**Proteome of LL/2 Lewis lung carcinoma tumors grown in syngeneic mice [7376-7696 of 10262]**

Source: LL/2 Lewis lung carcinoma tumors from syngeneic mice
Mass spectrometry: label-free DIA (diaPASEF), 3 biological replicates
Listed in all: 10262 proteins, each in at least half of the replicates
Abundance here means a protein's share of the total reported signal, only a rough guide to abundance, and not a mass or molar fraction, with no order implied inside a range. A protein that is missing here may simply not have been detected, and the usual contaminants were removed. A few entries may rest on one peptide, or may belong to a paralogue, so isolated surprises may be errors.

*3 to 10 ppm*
4-aminobutyrate aminotransferase, mitochondrial (Abat) [P61922]; ATP-binding cassette sub-family A member 7 (Abca7) [Q91V24]; ATP-binding cassette sub-family D member 2 (Abcd2) [Q61285]; Protein ABHD18 (Abhd18) [Q8C1A9]; Monoacylglycerol lipase ABHD2 (Abhd2) [Q9QXM0]; Monoacylglycerol lipase ABHD6 (Abhd6) [Q8R2Y0]; ABI gene family member 3 (Abi3) [Q8BYZ1]; Arf-GAP with coiled-coil, ANK repeat and PH domain-containing protein 1 (Acap1) [Q8K2H4]; 1-aminocyclopropane-1-carboxylate synthase-like protein 1 (Accs) [A2AIG8]; Actin-related protein 3B (Actr3b) [Q641P0]; Probable inactive tRNA-specific adenosine deaminase-like protein 3 (Adat3) [Q6PAT0]; Zinc finger protein AEBP2 (Aebp2) [Q9Z248]; AFG2-interacting ribosome maturation factor (Airim) [Q499E6]; Akirin-2 (Akirin2) [B1AXD8]; Angiomotin (Amot) [Q8VHG2]; Ankyrin repeat domain-containing protein 13C (Ankrd13c) [Q3UX43].
Apolipoprotein B-100 (Apob) [E9Q414]; Apolipoprotein D (Apod) [P51910]; Aprataxin (Aptx) [Q7TQC5]; Rho GTPase-activating protein 27 (Arhgap27) [A2AB59]; Rho guanine nucleotide exchange factor 10 (Arhgef10) [Q8C033]; ADP-ribosylation factor-like protein 4C (Arl4c) [P61208]; LisH domain-containing protein ARMC9 (Armc9) [Q9D2I5]; Cysteine protease ATG4A (Atg4a) [Q8C9S8]; Polyamine-transporting ATPase 13A2 (Atp13a2) [Q9CTG6]; Sodium/potassium-transporting ATPase subunit alpha-4 (Atp1a4) [Q9WV27]; V-type proton ATPase subunit d 2 (Atp6v0d2) [Q80SY3]; Small ribosomal subunit protein mS38 (Aurkaip1) [Q9DCJ7]; Arginine vasopressin-induced protein 1 (Avpi1) [Q9D7H4]; BRCA1-associated RING domain protein 1 (Bard1) [O70445]; Biogenesis of lysosome-related organelles complex 1 subunit 2 (Bloc1s2) [Q9CWG9]; Bcl-2-modifying factor (Bmf) [Q91ZE9].
Zinc finger protein basonuclin-1 (Bnc1) [O35914]; Transcription factor IIIB 90 kDa subunit (Brf1) [Q8CFK2]; BTB/POZ domain-containing protein 1 (Btbd1) [P58544]; Complement C1r subcomponent-like protein (C1rl) [Q3UZ09]; Complement component C8 beta chain (C8b) [Q8BH35]; Cell adhesion molecule 4 (Cadm4) [Q8R464]; Calcium homeostasis modulator protein 6 (Calhm6) [Q8C9E8]; Calcium/calmodulin-dependent protein kinase kinase 1 (Camkk1) [Q8VBY2]; Calcium/calmodulin-dependent protein kinase kinase 2 (Camkk2) [Q8C078]; Calmodulin-regulated spectrin-associated protein 2 (Camsap2) [Q8C1B1]; Protein CASC3 (Casc3) [Q8K3W3]; Cytosolic arginine sensor for mTORC1 subunit 2 (Castor2) [Q8CAB8]; Protein CBFA2T2 (Cbfa2t2) [O70374]; Coiled-coil domain-containing protein 102A (Ccdc102a) [Q3TMW1]; C-C motif chemokine 6 (Ccl6) [P27784]; Cyclin-C (Ccnc) [Q62447].
B-cell receptor CD22 (Cd22) [P35329]; T-cell surface glycoprotein CD3 delta chain (Cd3d) [P04235]; T-cell surface glycoprotein CD5 (Cd5) [P13379]; Cell division cycle protein 20 homolog (Cdc20) [Q9JJ66]; Cadherin-6 (Cdh6) [P97326]; Cyclin-dependent kinase 10 (Cdk10) [Q3UMM4]; Centromere protein N (Cenpn) [Q9CZW2]; Centromere protein U (Cenpu) [Q8C4M7]; Cilia- and flagella-associated protein 298 (Cfap298) [Q8BL95]; Properdin (Cfp) [P11680]; Cingulin (Cgn) [P59242]; Chondroitin sulfate synthase 1 (Chsy1) [Q6ZQ11]; CXADR-like membrane protein (Clmp) [Q8R373]; Battenin (Cln3) [Q61124]; CKLF-like MARVEL transmembrane domain-containing protein 4 (Cmtm4) [Q8CJ61]; Cap-specific mRNA (nucleoside-2'-O-)-methyltransferase 2 (Cmtr2) [Q8BWQ4].
CCR4-NOT transcription complex subunit 6 (Cnot6) [Q8K3P5]; Collagen alpha-1(IX) chain (Col9a1) [Q05722]; E3 ubiquitin-protein ligase COP1 (Cop1) [Q9R1A8]; Coronin-2A (Coro2a) [Q8C0P5]; Protein disulfide isomerase Creld2 (Creld2) [Q9CYA0]; Cysteine-rich protein 2 (Crip2) [Q9DCT8]; CREB-regulated transcription coactivator 2 (Crtc2) [Q3U182]; CBP80/20-dependent translation initiation factor (Ctif) [Q6PEE2]; Cathepsin E (Ctse) [P70269]; Fractalkine (Cx3cl1) [O35188]; Probable transmembrane reductase CYB561D1 (Cyb561d1) [A2AE42]; D-2-hydroxyglutarate dehydrogenase, mitochondrial (D2hgdh) [Q8CIM3]; Serine/threonine-protein kinase DCLK1 (Dclk1) [Q9JLM8]; DCN1-like protein 2 (Dcun1d2) [Q8BZJ7]; DENN domain-containing protein 2B (Dennd2b) [Q924W7]; Desumoylating isopeptidase 1 (Desi1) [Q9CQT7].
Deuterosome assembly protein 1 (Deup1) [Q7M6Y5]; Probable ATP-dependent RNA helicase DHX34 (Dhx34) [Q9DBV3]; Diphthine--ammonia ligase (Dph6) [Q9CQ28]; Denticleless protein homolog (Dtl) [Q3TLR7]; Dystrobrevin beta (Dtnb) [O70585]; Probable E3 ubiquitin-protein ligase DTX2 (Dtx2) [Q8R3P2]; tRNA-dihydrouridine(16/17) synthase [NAD(P)(+)]-like (Dus1l) [Q8C2P3]; tRNA-dihydrouridine(20) synthase [NAD(P)+]-like (Dus2) [Q9D7B1]; tRNA-dihydrouridine(20a/20b) synthase [NAD(P)+]-like (Dus4l) [Q32M08]; RNA/RNP complex-1-interacting phosphatase (Dusp11) [Q6NXK5]; Dual specificity protein phosphatase 19 (Dusp19) [Q8K4T5]; Cytoplasmic dynein 2 intermediate chain 2 (Dync2i2) [Q5U4F6]; E2F-associated phosphoprotein (Eapp) [Q5BU09]; Eosinophil cationic protein 2 (Ear2) [P97425]; ER degradation-enhancing alpha-mannosidase-like protein 1 (Edem1) [Q925U4]; Protein-lysine N-methyltransferase EEF2KMT (Eef2kmt) [Q3UZW7].
EF-hand calcium-binding domain-containing protein 14 (Efcab14) [Q8BGQ6]; Transcription elongation factor 1 homolog (Elof1) [P60003]; Ephrin type-B receptor 4 (Ephb4) [P54761]; Serine/threonine-protein kinase/endoribonuclease IRE1 (Ern1) [Q9EQY0]; Splicing factor ESS-2 homolog (Ess2) [O70279]; Histone-lysine N-methyltransferase EZH1 (Ezh1) [P70351]; Coagulation factor V (F5) [O88783]; Protein FAM118B (Fam118b) [Q8C569]; F-box/LRR-repeat protein 16 (Fbxl16) [A2RT62]; F-box only protein 42 (Fbxo42) [Q6PDJ6]; Protein fem-1 homolog A-A (Fem1aa) [Q9Z2G1]; FYVE, RhoGEF and PH domain-containing protein 6 (Fgd6) [Q69ZL1]; Fibroleukin (Fgl2) [P12804]; FIGNL1-interacting regulator of recombination and mitosis (Firrm) [Q3TQQ9]; Folliculin-interacting protein 1 (Fnip1) [Q68FD7]; Forkhead box protein P4 (Foxp4) [Q9DBY0].
40S small subunit processome assembly factor 1 (Fsaf1) [Q8CIL4]; GDP-fucose protein O-fucosyltransferase 4 (Fut11) [Q8BHC9]; Tyrosine-protein kinase Fyn (Fyn) [P39688]; Glycerophosphodiester phosphodiesterase domain-containing protein 5 (Gdpd5) [Q640M6]; Flap endonuclease GEN homolog 1 (Gen1) [Q8BMI4]; Gamma-glutamyl hydrolase (Ggh) [Q9Z0L8]; GTPase IMAP family member 5 (Gimap5/Gimap3) [Q8BWF2]; Guanine nucleotide-binding protein subunit alpha-15 (Gna15) [P30678]; Integral membrane protein GPR137B (Gpr137b) [Q8BNQ3]; GRAM domain-containing protein 2B (Gramd2b) [Q6PEM6]; G protein-coupled receptor kinase 5 (Grk5) [Q8VEB1]; Gasdermin-E (Gsdme) [Q9Z2D3]; General transcription factor IIH subunit 5 (Gtf2h5) [Q8K2X8]; Granzyme D (Gzmd) [P11033]; Adenosine 5'-monophosphoramidase HINT2 (Hint2) [Q9D0S9]; 4-hydroxy-2-oxoglutarate aldolase, mitochondrial (Hoga1) [Q9DCU9].
Homeobox protein Hox-D8 (Hoxd8) [P23463]; Heparanase (Hpse) [Q6YGZ1]; Heparan sulfate glucosamine 3-O-sulfotransferase 2 (Hs3st2) [Q673U1]; Hyaluronidase-2 (Hyal2) [O35632]; Hydrocephalus-inducing protein (Hydin) [Q80W93]; Intraflagellar transport protein 56 (Ift56) [Q8BS45]; Interleukin-13 receptor subunit alpha-1 (Il13ra1) [O09030]; Inhibitor of growth protein 4 (Ing4) [Q8C0D7]; IQ domain-containing protein E (Iqce) [Q6PCQ0]; Interferon regulatory factor 8 (Irf8) [P23611]; Integrin beta-2-like protein (Itgb2l) [Q3UV74]; Inter-alpha-trypsin inhibitor heavy chain H5 (Itih5) [Q8BJD1]; Protein Jade-1 (Jade1) [Q6ZPI0]; E3 ubiquitin-protein ligase Jade-2 (Jade2) [Q6ZQF7]; Katanin p60 ATPase-containing subunit A-like 1 (Katnal1) [Q8K0T4]; UPF0606 protein KIAA1549 (Kiaa1549) [Q68FD9].
Kinesin-like protein KIF14 (Kif14) [L0N7N1]; Kinesin-like protein KIF20B (Kif20b) [Q80WE4]; Krueppel-like factor 12 (Klf12) [O35738]; Kelch domain-containing protein 2 (Klhdc2) [Q4G5Y1]; Histone-lysine N-methyltransferase 2A (Kmt2a) [P55200]; KICSTOR complex protein kaptin (Kptn) [Q8VCX6]; Lethal(3)malignant brain tumor-like protein 2 (L3mbtl2) [P59178]; Lethal(3)malignant brain tumor-like protein 3 (L3mbtl3) [Q8BLB7]; Purine nucleoside phosphorylase LACC1 (Lacc1) [Q8BZT9]; Laminin subunit gamma-2 (Lamc2) [Q61092]; Proto-oncogene tyrosine-protein kinase LCK (Lck) [P06240]; Leptin receptor overlapping transcript-like 1 (Leprotl1) [Q9CQ74]; Phospholysine phosphohistidine inorganic pyrophosphate phosphatase (Lhpp) [Q9D7I5]; Leucine-rich repeats and immunoglobulin-like domains protein 2 (Lrig2) [Q52KR2]; Leucine-rich repeat protein 1 (Lrr1) [D3YY91]; Lymphocyte antigen 6D (Ly6d) [P35459].
Lysosomal enzyme trafficking factor (Lyset) [Q8BH26]; Microtubule-associated protein 1A (Map1a) [Q9QYR6]; Matrilin-2 (Matn2) [O08746]; Myc-associated zinc finger protein (Maz) [P56671]; MAP3K12-binding inhibitory protein 1 (Mbip) [Q99LQ1]; Mucolipin-1 (Mcoln1) [Q99J21]; Malignant T-cell-amplified sequence 2 (Mcts2) [Q9CQ21]; Mediator of RNA polymerase II transcription subunit 28 (Med28) [Q920D3]; Mediator of RNA polymerase II transcription subunit 31 (Med31) [Q9CXU1]; rRNA N(6)-adenosine-methyltransferase METTL5 (Mettl5) [Q8K1A0]; tRNA N(3)-cytidine methyltransferase METTL6 (Mettl6) [Q8BVH9]; Major facilitator superfamily domain-containing protein 12 (Mfsd12) [Q3U481]; Hippocampus abundant transcript-like protein 1 (Mfsd14b) [Q8CIA9]; MICOS complex subunit Mic10 (Micos10) [Q7TNS2]; Major intrinsically disordered Notch2-binding receptor 1 (Minar1) [Q8K3V7]; Cobalamin trafficking protein CblD (Mmadhc) [Q99LS1].
Monocyte to macrophage differentiation factor (Mmd) [Q9CQY7]; Max-binding protein MNT (Mnt) [O08789]; MORF4 family-associated protein 1 (Mrfap1) [Q9CQL7]; Metal-response element-binding transcription factor 2 (Mtf2) [Q02395]; Max-interacting protein 1 (Mxi1) [P50540]; Myogenesis-regulating glycosidase (Myorg) [Q69ZQ1]; N-alpha-acetyltransferase 11 (Naa11) [Q3UX61]; N-alpha-acetyltransferase 38, NatC auxiliary subunit (Naa38) [Q9D2U5]; Nuclear receptor coactivator 6 (Ncoa6) [Q9JL19]; NADH dehydrogenase [ubiquinone] 1 alpha subcomplex subunit 4-like 2 (Ndufa4l2) [Q4FZG9]; NADH dehydrogenase (ubiquinone) complex I, assembly factor 6 (Ndufaf6) [A2AIL4]; Neuroepithelial cell-transforming gene 1 protein (Net1) [Q9Z206]; Nitric oxide synthase, inducible (Nos2) [P29477]; Nuclear receptor subfamily 2 group F member 6 (Nr2f6) [P43136]; Protein OSCP1 (Oscp1) [Q8BHW2]; Ubiquitin thioesterase OTUB2 (Otub2) [Q9CQX0].
Ig kappa chain V-III region PC 2880/PC 1229 (P01654); Protein-arginine deiminase type-2 (Padi2) [Q08642]; Polyadenylate-binding protein-interacting protein 2B (Paip2b) [Q91W45]; Palmdelphin (Palmd) [Q9JHU2]; Membrane progestin receptor alpha (Paqr7) [Q80ZE4]; Pre-B-cell leukemia transcription factor-interacting protein 1 (Pbxip1) [Q3TVI8]; Pecanex-like protein 3 (Pcnx3) [Q8VI59]; Programmed cell death protein 2-like (Pdcd2l) [Q8C5N5]; Phosducin-like protein (Pdcl) [Q9DBX2]; Platelet-derived growth factor C (Pdgfc) [Q8CI19]; Platelet endothelial aggregation receptor 1 (Pear1) [Q8VIK5]; GPI-specific phospholipase A2-like PGAP3 (Pgap3) [A2A559]; Phosphoglucomutase-like protein 5 (Pgm5) [Q8BZF8]; PHD finger protein 12 (Phf12) [Q5SPL2]; Pyridoxal phosphate phosphatase PHOSPHO2 (Phospho2) [Q9D9M5]; 5-phosphohydroxy-L-lysine phospho-lyase (Phykpl) [Q8R1K4].
PRKCA-binding protein (Pick1) [Q62083]; N-acetylglucosaminyl-phosphatidylinositol de-N-acetylase (Pigl) [Q5SX19]; Phosphatidylinositol 4,5-bisphosphate 3-kinase catalytic subunit beta isoform (Pik3cb) [Q8BTI9]; Phosphatidylinositol 4-phosphate 5-kinase type-1 beta (Pip5k1b) [P70181]; Plakophilin-3 (Pkp3) [Q9QY23]; DNA-directed RNA polymerase I subunit RPA12 (Polr1h) [Q791N7]; DNA-directed RNA polymerase III subunit RPC10 (Polr3k) [Q9CQZ7]; Protein O-mannose kinase (Pomk) [Q3TUA9]; Protection of telomeres protein 1 (Pot1) [Q91WC1]; Protein phosphatase 1D (Ppm1d) [Q9QZ67]; Serine/threonine-protein kinase D1 (Prkd1) [Q62101]; Protein arginine N-methyltransferase 9 (Prmt9) [Q3U3W5]; Prion-like protein doppel (Prnd) [Q9QUG3]; Protein PRRC2B (Prrc2b) [Q7TPM1]; Proline-serine-threonine phosphatase-interacting protein 2 (Pstpip2) [Q99M15]; Platelet-activating factor receptor (Ptafr) [Q62035].
Prostacyclin synthase (Ptgis) [O35074]; Tyrosine-protein phosphatase non-receptor type 13 (Ptpn13) [Q64512]; Receptor-type tyrosine-protein phosphatase O (Ptpro) [E9Q612]; Securin (Pttg1) [Q9CQJ7]; Uncharacterized protein C15orf39 homolog (Q3TEI4); Uncharacterized protein KIAA1143 homolog (Q8K039); Uncharacterized protein C8orf76 homolog (Q9D2X8); Glutaminyl-peptide cyclotransferase (Qpct) [Q9CYK2]; Glutamine and serine-rich protein 1 (Qser1) [A0A338P6K9]; Ras-related protein Rab-27B (Rab27b) [Q99P58]; Ras-related protein Rab-40C (Rab40c) [Q8VHQ4]; DNA repair protein RAD51 homolog 3 (Rad51c) [Q924H5]; Rap1 GTPase-activating protein 1 (Rap1gap) [A2ALS5]; RAS protein activator like-3 (Rasal3) [Q8C2K5]; RAS guanyl-releasing protein 2 (Rasgrp2) [Q9QUG9]; Retinoblastoma-associated protein (Rb1) [P13405].
Reticulophagy regulator 1 (Retreg1) [Q8VE91]; Receptor-interacting serine/threonine-protein kinase 2 (Ripk2) [P58801]; RING finger protein 141 (Rnf141) [Q99MB7]; E3 ubiquitin-protein ligase RNF149 (Rnf149) [Q3U2C5]; E3 ubiquitin-protein ligase Rnf220 (Rnf220) [Q6PDX6]; RUN and FYVE domain-containing protein 4 (Rufy4) [Q3TYX8]; RUN domain-containing protein 3A (Rundc3a) [O08576]; Serum amyloid A-1 protein (Saa1) [P05366]; Secernin-3 (Scrn3) [Q3TMH2]; Succinate dehydrogenase assembly factor 4, mitochondrial (Sdhaf4) [Q8BTE0]; Selenide, water dikinase 2 (Sephs2) [P97364]; Septin-4 (Septin4) [P28661]; Protein Z-dependent protease inhibitor (Serpina10) [Q8R121]; Serine protease inhibitor A3F (Serpina3f) [Q80X76]; Vesicle transport protein SFT2C (Sft2d3) [Q9CSV6]; SH2B adapter protein 2 (Sh2b2) [Q9JID9].
SH3 domain-binding protein 2 (Sh3bp2) [Q06649]; SH3 domain-binding protein 4 (Sh3bp4) [Q921I6]; E3 ubiquitin-protein ligase SHPRH (Shprh) [Q7TPQ3]; NAD-dependent protein deacetylase sirtuin-3 (Sirt3) [Q8R104]; NAD-dependent protein lipoamidase sirtuin-4, mitochondrial (Sirt4) [Q8R216]; SKA complex subunit 3 (Ska3) [Q8C263]; Ski oncogene (Ski) [Q60698]; Mitoferrin-1 (Slc25a37) [Q920G8]; Sodium-driven chloride bicarbonate exchanger (Slc4a10) [Q5DTL9]; E3 ubiquitin-protein ligase SMURF2 (Smurf2) [A2A5Z6]; Sushi, nidogen and EGF-like domain-containing protein 1 (Sned1) [Q70E20]; Sorting nexin-11 (Snx11) [Q91WL6]; Sorting nexin-20 (Snx20) [Q9D2Y5]; Sorting nexin-33 (Snx33) [Q4VAA7]; Transcription factor SOX-13 (Sox13) [Q04891]; Protein Spindly (Spdl1) [Q923A2].
DNA repair-scaffolding protein (Spidr) [Q8BGX7]; Protein spire homolog 1 (Spire1) [Q52KF3]; Protein sprouty homolog 2 (Spry2) [Q9QXV8]; Steroid receptor RNA activator 1 (Sra1) [Q80VJ2]; Signal transducer and activator of transcription 5A (Stat5a) [P42230]; Transcription factor SPT20 homolog (Supt20h) [Q7TT00]; Sushi domain-containing protein 2 (Susd2) [Q9DBX3]; Synapsin-1 (Syn1) [O88935]; TATA box-binding protein-associated factor RNA polymerase I subunit A (Taf1a) [P97357]; TRAF family member-associated NF-kappa-B activator (Tank) [P70347]; T-complex protein 11-like protein 2 (Tcp11l2) [Q8K1H7]; Transcriptional enhancer factor TEF-4 (Tead2) [P48301]; Transcriptional enhancer factor TEF-3 (Tead4) [Q62296]; Trimethylguanosine synthase (Tgs1) [Q923W1]; Thrombomodulin (Thbd) [P15306]; Probable tRNA(His) guanylyltransferase (Thg1l) [Q9CY52].
TRAF-interacting protein with FHA domain-containing protein A (Tifa) [Q793I8]; Translation machinery-associated protein 7 (Tma7) [Q8K003]; Transmembrane protein 101 (Tmem101) [Q91VP7]; Transmembrane protein 107 (Tmem107) [Q9CPV0]; Activated CDC42 kinase 1 (Tnk2) [O54967]; TOG array regulator of axonemal microtubules protein 1 (Togaram1) [Q6A070]; TRAF-type zinc finger domain-containing protein 1 (Trafd1) [Q3UDK1]; Trem-like transcript 1 protein (Treml1) [Q8K558]; Thyroid receptor-interacting protein 6 (Trip6) [Q9Z1Y4]; Short transient receptor potential channel 4-associated protein (Trpc4ap) [Q9JLV2]; Tetratricopeptide repeat protein 38 (Ttc38) [A3KMP2]; Tetratricopeptide repeat protein 8 (Ttc8) [Q8VD72]; Gamma-tubulin complex component 5 (Tubgcp5) [Q8BKN5]; Gamma-taxilin (Txlng) [Q8BHN1]; Tyrosinase (Tyr) [P11344]; tRNA wybutosine-synthesizing protein 3 homolog (Tyw3) [Q8BSA9].
Ubiquitin-conjugating enzyme E2 J2 (Ube2j2) [Q6P073]; Ubiquitin-protein ligase E3B (Ube3b) [Q9ES34]; Ubinuclein-2 (Ubn2) [Q80WC1]; E3 ubiquitin-protein ligase UBR3 (Ubr3) [Q5U430]; Protein unc-119 homolog A (Unc119) [Q9Z2R6]; Netrin receptor UNC5B (Unc5b) [Q8K1S3]; Ubiquitin carboxyl-terminal hydrolase 12 (Usp12) [Q9D9M2]; Ubiquitin carboxyl-terminal hydrolase 45 (Usp45) [Q8K387]; VPS9 domain-containing protein 1 (Vps9d1) [Q8C190]; GATOR2 complex protein WDR24 (Wdr24) [Q8CFJ9]; WD repeat-containing protein 35 (Wdr35) [Q8BND3]; Transcriptional coactivator YAP1 (Yap1) [P46938]; Zinc finger E-box-binding homeobox 2 (Zeb2) [Q9R0G7]; Zinc finger FYVE domain-containing protein 16 (Zfyve16) [Q80U44]; Zinc finger protein 281 (Znf281) [Q99LI5]; E3 SUMO-protein ligase ZNF451 (Znf451) [Q8C0P7].
Zinc finger protein 507 (Znf507) [Q6ZPY5].